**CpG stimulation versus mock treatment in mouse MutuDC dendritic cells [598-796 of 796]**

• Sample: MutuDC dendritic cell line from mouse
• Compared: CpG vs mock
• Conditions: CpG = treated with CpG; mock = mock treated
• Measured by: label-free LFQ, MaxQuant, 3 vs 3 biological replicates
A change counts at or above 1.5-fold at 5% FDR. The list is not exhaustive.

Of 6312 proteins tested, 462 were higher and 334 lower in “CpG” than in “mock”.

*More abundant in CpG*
• Rabep2 – Rab GTPase-binding effector protein 2	1.9x
• Plek – Pleckstrin	1.9x
• Renbp – N-acylglucosamine 2-epimerase	1.8x
• Filip1l – Filamin A-interacting protein 1-like	1.8x
• Rabgap1l – Rab GTPase-activating protein 1-like	1.8x
• Rab33b – Ras-related protein Rab-33B	1.8x
• Hmgcs1 – Hydroxymethylglutaryl-CoA synthase, cytoplasmic	1.8x
• Ikzf5 – Zinc finger protein Pegasus	1.8x
• Srgap2 – SLIT-ROBO Rho GTPase-activating protein 2	1.8x
• Ccdc86 – Coiled-coil domain-containing protein 86	1.8x
• Glipr2 – Golgi-associated plant pathogenesis-related protein 1	1.8x
• Stom – Stomatin	1.8x
• Tmem68 – DGAT1/2-independent enzyme synthesizing storage lipids	1.8x
• Setdb1 – Histone-lysine N-methyltransferase SETDB1	1.8x
• Agpat4 – 1-acyl-sn-glycerol-3-phosphate acyltransferase delta	1.8x
• Eif2ak2 – Interferon-induced, double-stranded RNA-activated protein kinase	1.8x
• Crtc2 – CREB-regulated transcription coactivator 2	1.8x
• Fyn – Tyrosine-protein kinase Fyn	1.8x
• Hpgds – Hematopoietic prostaglandin D synthase	1.8x
• Rbpj – Recombining binding protein suppressor of hairless	1.8x
• Eif4a2 – Eukaryotic initiation factor 4A-II	1.8x
• Parp4 – Protein mono-ADP-ribosyltransferase PARP4	1.8x
• Bag3 – BAG family molecular chaperone regulator 3	1.7x
• Rimoc1 – RAB7A-interacting MON1-CCZ1 complex subunit 1	1.7x
• Bcl10 – B-cell lymphoma/leukemia 10	1.7x
• Ehd4 – EH domain-containing protein 4	1.7x
• Osbpl8 – Oxysterol-binding protein-related protein 8	1.7x
• Dapp1 – Dual adapter for phosphotyrosine and 3-phosphotyrosine and 3-phosphoinositide	1.7x
• Inf2 – Inverted formin-2	1.7x
• P2rx4 – P2X purinoceptor 4	1.7x
• Mbd1 – Methyl-CpG-binding domain protein 1	1.7x
• Clk3 – Dual specificity protein kinase CLK3	1.7x
• Mitd1 – MIT domain-containing protein 1	1.7x
• Klrb1b – Killer cell lectin-like receptor subfamily B member 1B allele B	1.7x
• Sp110 – Sp110 nuclear body protein	1.7x
• Nfkb1 – Nuclear factor NF-kappa-B p105 subunit	1.7x
• Parp10 – Protein mono-ADP-ribosyltransferase PARP10	1.7x
• Rictor – Rapamycin-insensitive companion of mTOR	1.7x
• Cttnbp2nl – CTTNBP2 N-terminal-like protein	1.7x
• Ift22 – Intraflagellar transport protein 22 homolog	1.7x
• Gfpt1 – Glutamine--fructose-6-phosphate aminotransferase [isomerizing] 1	1.7x
• Acad9 – Complex I assembly factor ACAD9, mitochondrial	1.7x
• Tfe3 – Transcription factor E3	1.7x
• Rasa4 – Ras GTPase-activating protein 4	1.7x
• Sod2 – Superoxide dismutase [Mn], mitochondrial	1.7x
• Nrbf2 – Nuclear receptor-binding factor 2	1.7x
• Ahr – Aryl hydrocarbon receptor	1.7x
• Pitpnm1 – Membrane-associated phosphatidylinositol transfer protein 1	1.7x
• C9orf72 – Guanine nucleotide exchange factor C9orf72 homolog	1.7x
• Arrb2 – Beta-arrestin-2	1.7x
• Rnf34 – E3 ubiquitin-protein ligase RNF34	1.7x
• M6pr – Cation-dependent mannose-6-phosphate receptor	1.7x
• Ncoa2 – Nuclear receptor coactivator 2	1.7x
• Sephs2 – Selenide, water dikinase 2	1.7x
• Acox1 – Peroxisomal acyl-coenzyme A oxidase 1	1.7x
• Tmem168 – Transmembrane protein 168	1.7x
• Eml2 – Echinoderm microtubule-associated protein-like 2	1.7x
• H1-4 – Histone H1.4	1.7x
• Fhl3 – Four and a half LIM domains protein 3	1.6x
• Sco1 – Protein SCO1 homolog, mitochondrial	1.6x
• Rpp38 – Ribonuclease P protein subunit p38	1.6x
• Mndal – Myeloid cell nuclear differentiation antigen-like protein	1.6x
• Tigar – Fructose-2,6-bisphosphatase TIGAR	1.6x
• Tor1aip2 – Torsin-1A-interacting protein 2	1.6x
• Nfkbia – NF-kappa-B inhibitor alpha	1.6x
• Ypel5 – Protein yippee-like 5	1.6x
• Acsl1 – Long-chain-fatty-acid--CoA ligase 1	1.6x
• Marcks – Myristoylated alanine-rich C-kinase substrate	1.6x
• Ptpre – Receptor-type tyrosine-protein phosphatase epsilon	1.6x
• Synj1 – Synaptojanin-1	1.6x
• Lrrc8d – Volume-regulated anion channel subunit LRRC8D	1.6x
• Mboat7 – Membrane-bound acylglycerophosphatidylinositol O-acyltransferase MBOAT7	1.6x
• Bsdc1 – BSD domain-containing protein 1	1.6x
• Acadl – Long-chain specific acyl-CoA dehydrogenase, mitochondrial	1.6x
• Rabgef1 – Rab5 GDP/GTP exchange factor	1.6x
• Ap1s1 – AP-1 complex subunit sigma-1A	1.6x
• Gtf2b – Transcription initiation factor IIB	1.6x
• Ncf4 – Neutrophil cytosol factor 4	1.6x
• Picalm – Phosphatidylinositol-binding clathrin assembly protein	1.6x
• Hsd17b7 – 3-keto-steroid reductase/17-beta-hydroxysteroid dehydrogenase 7	1.6x
• Sik3 – Serine/threonine-protein kinase SIK3	1.6x
• Utp15 – U3 small nucleolar RNA-associated protein 15 homolog	1.6x
• Ptpn2 – Tyrosine-protein phosphatase non-receptor type 2	1.6x
• Ldlr – Low-density lipoprotein receptor	1.6x
• Ubxn4 – UBX domain-containing protein 4	1.6x
• Traf2 – TNF receptor-associated factor 2	1.6x
• H2-D1 – H-2 class I histocompatibility antigen, D-B alpha chain	1.6x
• Rras – Ras-related protein R-Ras	1.6x
• Ppp1r10 – Serine/threonine-protein phosphatase 1 regulatory subunit 10	1.6x
• Parp12 – Protein mono-ADP-ribosyltransferase PARP12	1.5x
• Tut1 – Speckle targeted PIP5K1A-regulated poly(A) polymerase	1.5x
• Isca2 – Iron-sulfur cluster assembly 2 homolog, mitochondrial	1.5x
• Abcc1 – Multidrug resistance-associated protein 1	1.5x
• Uap1 – UDP-N-acetylhexosamine pyrophosphorylase	1.5x
• Tuba1c – Tubulin alpha-1C chain	1.5x
• Zfp809 – Zinc finger protein 809	1.5x
• Gpd2 – Glycerol-3-phosphate dehydrogenase, mitochondrial	1.5x
• Ifrd1 – Interferon-related developmental regulator 1	1.5x
• Por – NADPH--cytochrome P450 reductase	1.5x
• Ptpn6 – Tyrosine-protein phosphatase non-receptor type 6	1.5x
• Fgl2 – Fibroleukin	1.5x
• Grb2 – Growth factor receptor-bound protein 2	1.5x
• Ddx6 – Probable ATP-dependent RNA helicase DDX6	1.5x
• Hnrnpa0 – Heterogeneous nuclear ribonucleoprotein A0	1.5x
• Heatr6 – HEAT repeat-containing protein 6	1.5x
• Drap1 – Dr1-associated corepressor	1.5x
• Rnf114 – E3 ubiquitin-protein ligase RNF114	1.5x
• Stat5b – Signal transducer and activator of transcription 5B	1.5x
• Tor1aip1 – Torsin-1A-interacting protein 1	1.5x
• Atp7a – Copper-transporting ATPase 1	1.5x
• Ptpn23 – Tyrosine-protein phosphatase non-receptor type 23	1.5x
• Znf281 – Zinc finger protein 281	1.5x
• Tor3a – Torsin-3A	1.5x
• Stim2 – Stromal interaction molecule 2	1.5x
• Fndc3b – Fibronectin type III domain-containing protein 3B	1.5x
• Otulin – Ubiquitin thioesterase otulin	1.5x
• Sqle – Squalene monooxygenase	1.5x

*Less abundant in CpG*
• Osbpl3 – Oxysterol-binding protein-related protein 3	1.7x
• Dpp7 – Dipeptidyl peptidase 2	1.7x
• Ivns1abp – Influenza virus NS1A-binding protein homolog	1.7x
• Zgrf1 – 5'-3' DNA helicase ZGRF1	1.7x
• Fau – Ubiquitin-like FUBI-ribosomal protein eS30 fusion protein	1.7x
• Phactr4 – Phosphatase and actin regulator 4	1.7x
• Bard1 – BRCA1-associated RING domain protein 1	1.7x
• Cep55 – Centrosomal protein of 55 kDa	1.7x
• Bcl2 – Apoptosis regulator Bcl-2	1.7x
• Tep1 – Telomerase protein component 1	1.7x
• Nbeal2 – Neurobeachin-like protein 2	1.7x
• Rreb1 – Ras-responsive element-binding protein 1	1.7x
• Mapk14 – Mitogen-activated protein kinase 14	1.7x
• Ctss – Cathepsin S	1.7x
• Arpin – Arpin	1.7x
• Ccdc102a – Coiled-coil domain-containing protein 102A	1.7x
• Mtnd4 – NADH-ubiquinone oxidoreductase chain 4	1.7x
• Itpr1 – Inositol 1,4,5-trisphosphate-gated calcium channel ITPR1	1.7x
• Nherf2 – Na(+)/H(+) exchange regulatory cofactor NHE-RF2	1.7x
• Sinhcaf – SIN3-HDAC complex-associated factor	1.6x
• Samd1 – Sterile alpha motif domain-containing protein 1	1.6x
• Znf706 – Zinc finger protein 706	1.6x
• Chek2 – Serine/threonine-protein kinase Chk2	1.6x
• Cnnm3 – Metal transporter CNNM3	1.6x
• Anpep – Aminopeptidase N	1.6x
• Ptpn7 – Tyrosine-protein phosphatase non-receptor type 7	1.6x
• Cyp2s1 – Cytochrome P450 2S1	1.6x
• Grn – Progranulin	1.6x
• Unc119b – Protein unc-119 homolog B	1.6x
• Kpna2 – Importin subunit alpha-1	1.6x
• Incenp – Inner centromere protein	1.6x
• Camk1d – Calcium/calmodulin-dependent protein kinase type 1D	1.6x
• Pik3cb – Phosphatidylinositol 4,5-bisphosphate 3-kinase catalytic subunit beta isoform	1.6x
• Ttc7a – Tetratricopeptide repeat protein 7A	1.6x
• Crip2 – Cysteine-rich protein 2	1.6x
• Xrcc6 – X-ray repair cross-complementing protein 6	1.6x
• Lsr – Lipolysis-stimulated lipoprotein receptor	1.6x
• Glb1 – Beta-galactosidase	1.6x
• Ubash3b – Ubiquitin-associated and SH3 domain-containing protein B	1.6x
• Kbtbd11 – Kelch repeat and BTB domain-containing protein 11	1.6x
• Dgkz – Diacylglycerol kinase zeta	1.6x
• Bud23 – 18S rRNA (guanine-N(7))-methyltransferase	1.6x
• Hip1 – Huntingtin-interacting protein 1	1.6x
• Snx17 – Sorting nexin-17	1.6x
• Cip2a – Protein CIP2A	1.6x
• Fsaf1 – 40S small subunit processome assembly factor 1	1.6x
• Serpinb8 – Serpin B8	1.6x
• Birc5 – Baculoviral IAP repeat-containing protein 5	1.6x
• Pals2 – Protein PALS2	1.6x
• Rbl1 – Retinoblastoma-like protein 1	1.6x
• Noa1 – Nitric oxide-associated protein 1	1.6x
• Grk6 – G protein-coupled receptor kinase 6	1.6x
• Parvg – Gamma-parvin	1.6x
• Hexa – Beta-hexosaminidase subunit alpha	1.6x
• Plec – Plectin	1.6x
• H2-Ab1 – H-2 class II histocompatibility antigen, A beta chain	1.6x
• Hexb – Beta-hexosaminidase subunit beta	1.6x
• Tacc1 – Transforming acidic coiled-coil-containing protein 1	1.5x
• Q80WR5 – UPF0688 protein C1orf174 homolog	1.5x
• Impa2 – Inositol monophosphatase 2	1.5x
• Churc1 – Protein Churchill	1.5x
• Mki67 – Proliferation marker protein Ki-67	1.5x
• Spg21 – Maspardin	1.5x
• Pak1 – Serine/threonine-protein kinase PAK 1	1.5x
• Fgd2 – FYVE, RhoGEF and PH domain-containing protein 2	1.5x
• Ncoa3 – Nuclear receptor coactivator 3	1.5x
• Tmed3 – Transmembrane emp24 domain-containing protein 3	1.5x
• Rps6ka1 – Ribosomal protein S6 kinase alpha-1	1.5x
• Hgh1 – Protein HGH1 homolog	1.5x
• Txndc16 – Thioredoxin domain-containing protein 16	1.5x
• Galns – N-acetylgalactosamine-6-sulfatase	1.5x
• Ncaph2 – Condensin-2 complex subunit H2	1.5x
• Lims1 – LIM and senescent cell antigen-like-containing domain protein 1	1.5x
• Fads2 – Acyl-CoA 6-desaturase	1.5x
• Saraf – Store-operated calcium entry-associated regulatory factor	1.5x
• Cks1b – Cyclin-dependent kinases regulatory subunit 1	1.5x
• Aarsd1 – Alanyl-tRNA editing protein Aarsd1	1.5x
• Mnat1 – CDK-activating kinase assembly factor MAT1	1.5x
• Cnn2 – Calponin-2	1.5x
• Kifc1 – Kinesin-like protein KIFC1	1.5x
• Celf2 – CUGBP Elav-like family member 2	1.5x
• H2-Aa – H-2 class II histocompatibility antigen, A-B alpha chain	1.5x